**Detergent-phase membrane proteome of human SHEP21N neuroblastoma cells [1-229 of 3211]**

SHEP21N (also called Tet21N) is a human neuroblastoma cell line used as a model of MYCN-driven neuroblastoma. Cells were given the DMSO vehicle for 18 hours and then lysed in the detergent Triton X-114. Warming the lysate splits it into a detergent phase, which holds membrane and hydrophobic proteins, and an aqueous phase, and the detergent phase was kept for analysis.

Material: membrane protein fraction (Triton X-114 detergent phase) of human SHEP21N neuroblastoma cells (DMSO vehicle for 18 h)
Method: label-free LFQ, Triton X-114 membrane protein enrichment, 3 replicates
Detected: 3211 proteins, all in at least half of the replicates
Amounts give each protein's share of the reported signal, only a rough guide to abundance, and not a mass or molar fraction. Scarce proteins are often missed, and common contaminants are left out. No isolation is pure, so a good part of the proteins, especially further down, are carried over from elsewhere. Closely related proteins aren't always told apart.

| Gene name | Protein name | Share (ppm) | Annotated in |
| --- | --- | --- | --- |
| ACTG1 | Actin, cytoplasmic 2 | 42000 | cytoplasm and cytoskeleton |
| TUBA1B | Tubulin alpha-1B chain | 36000 | cytoplasm and cytoskeleton |
| VDAC1 | Non-selective voltage-gated ion channel VDAC1 | 26000 | mitochondrion and cell membrane |
| PRKDC | DNA-dependent protein kinase catalytic subunit | 23000 | nucleus and nucleolus |
| HSPB1 | Heat shock protein beta-1 | 21000 | cytoplasm and nucleus |
| TUBB4B | Tubulin beta-4B chain | 16000 | cytoplasm and cytoskeleton |
| PHB2 | Prohibitin-2 | 12000 | mitochondrion and cytoplasm |
| GCN1 | Stalled ribosome sensor GCN1 | 11000 | cytoplasm |
| VDAC2 | Non-selective voltage-gated ion channel VDAC2 | 11000 | mitochondrion and membrane |
| CSE1L | Exportin-2 | 11000 | cytoplasm and nucleus |
| PHB1 | Prohibitin 1 | 11000 | mitochondrion and nucleus |
| SLC25A6 | ADP/ATP translocase 3 | 10000 | mitochondrion and membrane |
| RAB7A | Ras-related protein Rab-7a | 9200 | cytoplasmic vesicle and phagosome membrane |
| IMMT | MICOS complex subunit MIC60 | 9000 | mitochondrion |
| HSP90AB1 | Heat shock protein HSP 90-beta | 9000 | cytoplasm and melanosome |
| IPO7 | Importin-7 | 8800 | cytoplasm and nucleus |
| HMOX1 | Heme oxygenase 1 | 8400 | endoplasmic reticulum |
| ATP2A2 | Sarcoplasmic/endoplasmic reticulum calcium ATPase 2 | 7700 | endoplasmic reticulum and sarcoplasmic reticulum membrane |
| XPO1 | Exportin-1 | 7600 | cytoplasm and nucleus |
| KPNB1 | Importin subunit beta-1 | 6500 | cytoplasm and nucleus |
| SLC3A2 | Amino acid transporter heavy chain SLC3A2 | 6300 | apical cell membrane and cell membrane |
| TUBB | Tubulin beta chain | 6200 | cytoplasm and cytoskeleton |
| RAB1B | Ras-related protein Rab-1B | 6000 | cytoplasm and membrane |
| ARF1/ARF3 | ADP-ribosylation factor 1 | 6000 | Golgi and synapse |
| CAV1 | Caveolin-1 | 5400 | Golgi and cell membrane |
| KPNA2 | Importin subunit alpha-1 | 5100 | cytoplasm and nucleus |
| EEF1A1/EEF1A1P5 | Elongation factor 1-alpha 1 | 5000 | cytoplasm and nucleus |
| LRPPRC | Leucine-rich PPR motif-containing protein, mitochondrial | 4900 | mitochondrion and nucleus |
| SLC25A3 | Solute carrier family 25 member 3 | 4900 | mitochondrion |
| RPN1 | Dolichyl-diphosphooligosaccharide--protein glycosyltransferase subunit 1 | 4600 | endoplasmic reticulum and melanosome |
| RAB11B | Ras-related protein Rab-11B | 4600 | recycling endosome membrane and cytoplasmic vesicle |
| RAB6A | Ras-related protein Rab-6A | 4600 | Golgi and cytoplasmic vesicle |
| COX4I1 | Cytochrome c oxidase subunit 4 isoform 1, mitochondrial | 4500 | mitochondrion |
| PGRMC1 | Membrane-associated progesterone receptor component 1 | 4500 | microsome membrane and smooth endoplasmic reticulum membrane |
| VAPA | Vesicle-associated membrane protein-associated protein A | 4400 | endoplasmic reticulum and cell membrane |
| HSPD1 | 60 kDa heat shock protein, mitochondrial | 4100 | mitochondrion |
| RAP1B/RAP1BL | Ras-related protein Rap-1b | 4100 | cell membrane and cytoplasm |
| NUP205 | Nuclear pore complex protein Nup205 | 3800 | nucleus and nuclear pore complex |
| RAB5C | Ras-related protein Rab-5C | 3800 | cell membrane and early endosome membrane |
| RPN2 | Dolichyl-diphosphooligosaccharide--protein glycosyltransferase subunit 2 | 3700 | endoplasmic reticulum |
| CD44 | CD44 antigen | 3600 | cell membrane and cell projection |
| ATP1A1 | Sodium/potassium-transporting ATPase subunit alpha-1 | 3600 | cell membrane and basolateral cell membrane |
| VDAC3 | Non-selective voltage-gated ion channel VDAC3 | 3500 | mitochondrion and membrane |
| DDOST | Dolichyl-diphosphooligosaccharide--protein glycosyltransferase 48 kDa subunit | 3400 | endoplasmic reticulum |
| RAB2A | Ras-related protein Rab-2A | 3300 | endoplasmic reticulum and melanosome |
| RACK1 | Small ribosomal subunit protein RACK1 | 3300 | cell membrane and cytoplasm |
| MYOF | Myoferlin | 3300 | cell membrane and nucleus |
| CANX | Calnexin | 3300 | endoplasmic reticulum and mitochondrion |
| EEF1G | Elongation factor 1-gamma | 3200 |  |
| BSG | Basigin | 3100 | melanosome and cell membrane |
| ATP5F1A | ATP synthase F(1) complex subunit alpha, mitochondrial | 3100 | mitochondrion and cell membrane |
| GNB1 | Guanine nucleotide-binding protein G(I)/G(S)/G(T) subunit beta-1 | 3000 |  |
| ATL3 | Atlastin-3 | 3000 | endoplasmic reticulum |
| CDK1 | Cyclin-dependent kinase 1 | 2900 | nucleus and cytoplasm |
| POR | NADPH--cytochrome P450 reductase | 2800 | endoplasmic reticulum |
| TNPO1 | Transportin-1 | 2700 | cytoplasm and nucleus |
| NUP155 | Nuclear pore complex protein Nup155 | 2700 | nucleus and nuclear pore complex |
| STOML2 | Stomatin-like protein 2, mitochondrial | 2700 | cell membrane and mitochondrion |
| RAB14 | Ras-related protein Rab-14 | 2600 | recycling endosome and early endosome membrane |
| APMAP | Adipocyte plasma membrane-associated protein | 2600 | membrane |
| ATP5F1B | ATP synthase F(1) complex subunit beta, mitochondrial | 2600 | mitochondrion |
| CAND1 | Cullin-associated NEDD8-dissociated protein 1 | 2500 | cytoplasm and nucleus |
| FUBP1 | Far upstream element-binding protein 1 | 2500 | nucleus |
| SAR1A | Small COPII coat GTPase SAR1A | 2500 | endoplasmic reticulum and Golgi |
| GALNT2 | Polypeptide N-acetylgalactosaminyltransferase 2 | 2500 | Golgi and secreted |
| TMED10 | Transmembrane emp24 domain-containing protein 10 | 2500 | endoplasmic reticulum and Golgi |
| PHGDH | D-3-phosphoglycerate dehydrogenase | 2500 |  |
| TOMM40 | Mitochondrial import receptor subunit TOM40 homolog | 2400 | mitochondrion |
| TNPO3 | Transportin-3 | 2400 | nucleus and cytoplasm |
| BCAP31 | B-cell receptor-associated protein 31 | 2400 | endoplasmic reticulum |
| LMAN2 | Vesicular integral-membrane protein VIP36 | 2400 | endoplasmic reticulum and Golgi |
| TMX1 | Thioredoxin-related transmembrane protein 1 | 2400 | endoplasmic reticulum and mitochondrion |
| HEATR1 | HEAT repeat-containing protein 1 | 2300 | nucleus and nucleolus |
| RPSA | Small ribosomal subunit protein uS2 | 2300 | cell membrane and cytoplasm |
| STT3A | Dolichyl-diphosphooligosaccharide--protein glycosyltransferase subunit STT3A | 2300 | endoplasmic reticulum |
| XPO7 | Exportin-7 | 2300 | cytoplasm and nucleus |
| SEC22B | Vesicle-trafficking protein SEC22b | 2300 | endoplasmic reticulum and Golgi |
| CCT3 | T-complex protein 1 subunit gamma | 2300 | cytoplasm |
| XPO5 | Exportin-5 | 2300 | nucleus and cytoplasm |
| SFXN1 | Sideroflexin-1 | 2200 | mitochondrion |
| ARF4 | ADP-ribosylation factor 4 | 2100 | Golgi and membrane |
| TUBB6 | Tubulin beta-6 chain | 2100 | cytoplasm and cytoskeleton |
| SEC61A1 | Protein transport protein Sec61 subunit alpha isoform 1 | 2100 | endoplasmic reticulum |
| NAMPT | Nicotinamide phosphoribosyltransferase | 2100 | nucleus and cytoplasm |
| TFRC | Transferrin receptor protein 1 | 2100 | cell membrane and melanosome |
| CLTC | Clathrin heavy chain 1 | 2100 | cytoplasmic vesicle membrane and membrane |
| MME | Neprilysin | 2100 | cell membrane |
| RHOA | Transforming protein RhoA | 2100 | cell membrane and cytoplasm |
| DNAJA1 | DnaJ homolog subfamily A member 1 | 2000 | membrane and cytoplasm |
| TMED9 | Transmembrane emp24 domain-containing protein 9 | 2000 | endoplasmic reticulum and Golgi |
| IPO9 | Importin-9 | 2000 | cytoplasm and nucleus |
| RAB10 | Ras-related protein Rab-10 | 2000 | cytoplasmic vesicle membrane and Golgi |
| HMOX2 | Heme oxygenase 2 | 2000 | microsome membrane and endoplasmic reticulum |
| SSR4 | Translocon-associated protein subunit delta | 2000 | endoplasmic reticulum |
| ATP1B3 | Sodium/potassium-transporting ATPase subunit beta-3 | 1900 | apical cell membrane and basolateral cell membrane |
| PITPNB | Phosphatidylinositol transfer protein beta isoform | 1900 | Golgi and endoplasmic reticulum |
| TMPO | Lamina-associated polypeptide 2, isoform alpha | 1900 | nucleus and chromosome |
| IPO5 | Importin-5 | 1900 | cytoplasm and nucleus |
| SLC1A5 | Neutral amino acid transporter B(0) | 1900 | cell membrane and melanosome |
| XPOT | Exportin-T | 1900 | nucleus and cytoplasm |
| SAMM50 | Sorting and assembly machinery component 50 homolog | 1900 | mitochondrion and cytoplasm |
| NUP93 | Nuclear pore complex protein Nup93 | 1800 | nucleus and nuclear pore complex |
| HLA-A | HLA class I histocompatibility antigen, A alpha chain | 1800 | cell membrane and endoplasmic reticulum |
| CYB5R3 | NADH-cytochrome b5 reductase 3 | 1800 | endoplasmic reticulum and mitochondrion |
| UQCRC2 | Cytochrome b-c1 complex subunit 2, mitochondrial | 1700 | mitochondrion |
| ECPAS | Proteasome adapter and scaffold protein ECM29 | 1700 | endoplasmic reticulum and endosome |
| CHCHD3 | MICOS complex subunit MIC19 | 1700 | mitochondrion and cytoplasm |
| PFKP | ATP-dependent 6-phosphofructokinase, platelet type | 1700 | cytoplasm |
| SCAMP3 | Secretory carrier-associated membrane protein 3 | 1700 | membrane |
| HCCS | Holocytochrome c-type synthase | 1600 | mitochondrion and membrane |
| PTPN1 | Tyrosine-protein phosphatase non-receptor type 1 | 1600 | endoplasmic reticulum |
| TMEM33 | Transmembrane protein 33 | 1600 | endoplasmic reticulum and melanosome |
| EPHA2 | Ephrin type-A receptor 2 | 1600 | cell membrane and cell projection |
| MYH9 | Myosin-9 | 1600 | cytoplasm and cytoskeleton |
| GANAB | Neutral alpha-glucosidase AB | 1600 | endoplasmic reticulum and Golgi |
| EIF4A1 | Eukaryotic initiation factor 4A-I | 1600 | cytoplasm and perinuclear region |
| ACTC1/ACTA1/ACTA2/… | Actin, alpha cardiac muscle 1 | 1500 | cytoplasm and cytoskeleton |
| NT5E | 5'-nucleotidase | 1500 | cell membrane |
| AGPS | Alkyldihydroxyacetonephosphate synthase, peroxisomal | 1500 | peroxisome |
| VAPB | Vesicle-associated membrane protein-associated protein B/C | 1500 | endoplasmic reticulum |
| LBR | Delta(14)-sterol reductase LBR | 1500 | nucleus and endoplasmic reticulum |
| SLC25A5 | ADP/ATP translocase 2 | 1500 | mitochondrion and membrane |
| M6PR | Cation-dependent mannose-6-phosphate receptor | 1500 | lysosome |
| CERS2 | Ceramide synthase 2 | 1500 | endoplasmic reticulum |
| MLEC | Malectin | 1500 | endoplasmic reticulum |
| ERLIN2 | Erlin-2 | 1400 | endoplasmic reticulum |
| MTHFD1 | C-1-tetrahydrofolate synthase, cytoplasmic | 1400 | cytoplasm |
| STAT1 | Signal transducer and activator of transcription 1-alpha/beta | 1400 | cytoplasm and nucleus |
| LAMP1 | Lysosome-associated membrane glycoprotein 1 | 1400 | lysosome and endosome membrane |
| SPCS2 | Signal peptidase complex subunit 2 | 1400 | endoplasmic reticulum |
| TMEM43 | Transmembrane protein 43 | 1400 | endoplasmic reticulum and nucleus |
| RARS1 | Arginine--tRNA ligase, cytoplasmic | 1400 | cytoplasm and cytosol |
| TOR1AIP1 | Torsin-1A-interacting protein 1 | 1400 | nucleus |
| RPS3 | Small ribosomal subunit protein uS3 | 1400 | cytoplasm and nucleus |
| CCT4 | T-complex protein 1 subunit delta | 1300 | cytoplasm and melanosome |
| RAB18 | Ras-related protein Rab-18 | 1300 | endoplasmic reticulum and Golgi |
| MARCKS | Myristoylated alanine-rich C-kinase substrate | 1300 | cell membrane and cytoplasm |
| ATP5MG | ATP synthase F(0) complex subunit g, mitochondrial | 1300 | mitochondrion |
| RPS5 | Small ribosomal subunit protein uS7 | 1300 | cytoplasm and nucleus |
| RHEB | GTP-binding protein Rheb | 1300 | endomembrane system and lysosome |
| SLC16A1 | Monocarboxylate transporter 1 | 1300 | cell membrane and basolateral cell membrane |
| RAB21 | Ras-related protein Rab-21 | 1300 | endoplasmic reticulum and Golgi |
| OCIAD1 | OCIA domain-containing protein 1 | 1200 | endosome |
| MTOR | Serine/threonine-protein kinase mTOR | 1200 | lysosome and endoplasmic reticulum |
| USP9X | Ubiquitin carboxyl-terminal hydrolase 9X | 1200 | cytoplasm and cytosol |
| KHSRP | Far upstream element-binding protein 2 | 1200 | nucleus and cytoplasm |
| SLC7A5 | Large neutral amino acids transporter small subunit 1 | 1200 | apical cell membrane and cell membrane |
| ARL6IP5 | PRA1 family protein 3 | 1200 | endoplasmic reticulum and cell membrane |
| RPS10/RPS10P5 | Small ribosomal subunit protein eS10 | 1200 | cytoplasm and nucleus |
| NUP188 | Nucleoporin NUP188 | 1200 | nucleus and nuclear pore complex |
| EPHX1 | Epoxide hydrolase 1 | 1200 | microsome membrane and endoplasmic reticulum |
| UBC | Polyubiquitin-C | 1200 | cytoplasm and nucleus |
| ALCAM | CD166 antigen | 1200 | cell membrane and cell projection |
| NDUFAF2 | NADH dehydrogenase [ubiquinone] 1 alpha subcomplex assembly factor 2 | 1100 | mitochondrion |
| SOAT1 | Sterol O-acyltransferase 1 | 1100 | endoplasmic reticulum |
| PKM | Pyruvate kinase PKM | 1100 | cytoplasm and nucleus |
| NNT | NAD(P) transhydrogenase, mitochondrial | 1100 | mitochondrion |
| TIMM50 | Mitochondrial import inner membrane translocase subunit TIM50 | 1100 | mitochondrion and nucleus |
| TMEM109 | Voltage-gated monoatomic cation channel TMEM109 | 1100 | nucleus and endoplasmic reticulum |
| PGRMC2 | Membrane-associated progesterone receptor component 2 | 1100 | membrane and nucleus |
| FAM3C | Protein FAM3C | 1100 | secreted and cytoplasmic vesicle |
| CIP2A | Protein CIP2A | 1100 | cytoplasm and chromosome |
| SLC2A1 | Solute carrier family 2, facilitated glucose transporter member 1 | 1100 | cell membrane and melanosome |
| LTN1 | E3 ubiquitin-protein ligase listerin | 1100 | cytoplasm and cytosol |
| ATP5PB | ATP synthase peripheral stalk subunit b, mitochondrial | 1100 | mitochondrion |
| SLC25A24 | Mitochondrial adenyl nucleotide antiporter SLC25A24 | 1000 | mitochondrion |
| SEC61B | Protein transport protein Sec61 subunit beta | 1000 | endoplasmic reticulum |
| VARS1 | Valine--tRNA ligase | 1000 |  |
| PTRH2 | Peptidyl-tRNA hydrolase 2, mitochondrial | 1000 | mitochondrion |
| RTN4 | Reticulon-4 | 1000 | endoplasmic reticulum and cell membrane |
| ATL2 | Atlastin-2 | 1000 | endoplasmic reticulum |
| TTC1 | Tetratricopeptide repeat protein 1 | 1000 |  |
| RAB43 | Ras-related protein Rab-43 | 1000 | cytoplasmic vesicle and phagosome |
| PI4K2A | Phosphatidylinositol 4-kinase type 2-alpha | 990 | Golgi and membrane raft |
| GPD2 | Glycerol-3-phosphate dehydrogenase, mitochondrial | 990 | mitochondrion |
| CYB5B | Cytochrome b5 type B | 980 | mitochondrion |
| FAM162A | Protein FAM162A | 940 | mitochondrion |
| VAMP7 | Vesicle-associated membrane protein 7 | 930 | cytoplasmic vesicle and secretory vesicle membrane |
| RAB8A | Ras-related protein Rab-8A | 930 | cell membrane and Golgi |
| ZMPSTE24 | CAAX prenyl protease 1 homolog | 920 | endoplasmic reticulum and nucleus |
| FUBP3 | Far upstream element-binding protein 3 | 910 | nucleus |
| UQCRB | Cytochrome b-c1 complex subunit 7 | 910 | mitochondrion |
| RAB3GAP2 | Rab3 GTPase-activating protein non-catalytic subunit | 910 | cytoplasm and endoplasmic reticulum |
| OAT | Ornithine aminotransferase, mitochondrial | 900 | mitochondrion |
| NSDHL | Sterol-4-alpha-carboxylate 3-dehydrogenase, decarboxylating | 890 | endoplasmic reticulum and lipid droplet |
| YWHAQ | 14-3-3 protein theta | 890 | cytoplasm |
| GNG12 | Guanine nucleotide-binding protein G(I)/G(S)/G(O) subunit gamma-12 | 890 | cell membrane |
| BAX | Apoptosis regulator BAX | 890 | mitochondrion and cytoplasm |
| UBE3C | Ubiquitin-protein ligase E3C | 880 |  |
| TUFM | Elongation factor Tu, mitochondrial | 880 | mitochondrion |
| TMED4 | Transmembrane emp24 domain-containing protein 4 | 870 | endoplasmic reticulum |
| SPCS1 | Signal peptidase complex subunit 1 | 870 | endoplasmic reticulum |
| HM13 | Signal peptide peptidase | 870 | endoplasmic reticulum and membrane |
| CISD2 | CDGSH iron-sulfur domain-containing protein 2 | 870 | endoplasmic reticulum and mitochondrion |
| IPO4 | Importin-4 | 860 | cytoplasm and nucleus |
| NRAS | GTPase NRas | 860 | cell membrane and Golgi |
| HACD3 | Very-long-chain (3R)-3-hydroxyacyl-CoA dehydratase 3 | 860 | endoplasmic reticulum |
| MTCH2 | Mitochondrial carrier homolog 2 | 850 | mitochondrion |
| PRDX1 | Peroxiredoxin-1 | 850 | cytoplasm and melanosome |
| TECR | Very-long-chain enoyl-CoA reductase | 850 | endoplasmic reticulum |
| ATAD3A | ATPase family AAA domain-containing protein 3A | 840 | mitochondrion |
| DHODH | Dihydroorotate dehydrogenase (quinone), mitochondrial | 840 | mitochondrion |
| OPA1 | Dynamin-like GTPase OPA1, mitochondrial | 840 | mitochondrion |
| GNB2 | Guanine nucleotide-binding protein G(I)/G(S)/G(T) subunit beta-2 | 820 | cytoplasm and perinuclear region |
| VAMP2 | Vesicle-associated membrane protein 2 | 820 | cytoplasmic vesicle and secretory vesicle |
| GAPDH | Glyceraldehyde-3-phosphate dehydrogenase | 820 | cytoplasm and cytosol |
| RAB32 | Ras-related protein Rab-32 | 820 | mitochondrion and cytoplasmic vesicle |
| CYP51A1 | Lanosterol 14-alpha demethylase | 800 | endoplasmic reticulum and microsome membrane |
| NCEH1 | Neutral cholesterol ester hydrolase 1 | 790 | cell membrane and microsome |
| RER1 | Protein RER1 | 790 | Golgi |
| SRPRB | Signal recognition particle receptor subunit beta | 780 | endoplasmic reticulum |
| SACM1L | Phosphatidylinositol-3-phosphatase SAC1 | 780 | endoplasmic reticulum and Golgi |
| ACADVL | Very long-chain specific acyl-CoA dehydrogenase, mitochondrial | 780 | mitochondrion |
| TM9SF3 | Transmembrane 9 superfamily member 3 | 780 | membrane |
| DYNC1H1 | Cytoplasmic dynein 1 heavy chain 1 | 780 | cytoplasm and cytoskeleton |
| GLS | Glutaminase kidney isoform, mitochondrial | 770 | mitochondrion and cytoplasm |
| MTX1 | Metaxin-1 | 770 | membrane and mitochondrion |
| UQCRC1 | Cytochrome b-c1 complex subunit 1, mitochondrial | 770 | mitochondrion |
| SURF4 | Surfeit locus protein 4 | 770 | endoplasmic reticulum and Golgi |
| NUDCD3 | NudC domain-containing protein 3 | 760 |  |
| TBRG4 | FAST kinase domain-containing protein 4 | 760 | mitochondrion |
| MCM7 | DNA replication licensing factor MCM7 | 760 | nucleus and chromosome |
| ACSL3 | Fatty acid CoA ligase Acsl3 | 760 | mitochondrion and peroxisome |
| RALB | Ras-related protein Ral-B | 750 | cell membrane and midbody |
| YKT6 | Synaptobrevin homolog YKT6 | 750 | cytoplasm and cytosol |
| FANCI | Fanconi anemia group I protein | 750 | nucleus and cytoplasm |
| SCARB2 | Lysosome membrane protein 2 | 750 | lysosome |
| ARL8A | ADP-ribosylation factor-like protein 8A | 750 | late endosome membrane and lysosome |
| TUBB2A/TUBB2B | Tubulin beta-2A chain | 740 | cytoplasm and cytoskeleton |

Mitochondrial membrane proteins rank near the top, including the VDAC channels, prohibitins 1 and 2, ADP/ATP translocase 3 and MIC60, along with ER proteins such as SERCA2, calnexin and the oligosaccharyltransferase subunits. Abundant cytosolic and nuclear proteins also rank highly, among them actin, tubulins, HSP90, DNA-PKcs and importins and exportins. This phase separation enriches membrane proteins but does not purify them. Values are each protein's share of the total measured intensity, not absolute amounts.